PUA domain-containing protein (LOC100799910), Glycine max

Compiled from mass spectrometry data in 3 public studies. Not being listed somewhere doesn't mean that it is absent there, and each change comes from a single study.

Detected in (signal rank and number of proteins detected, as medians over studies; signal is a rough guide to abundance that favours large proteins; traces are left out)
root [no. 1500 of 5500 (1 study)]
tofu [no. 780 of 1300 (1 study)]
leaf [no. 3700 of 7200 (1 study)]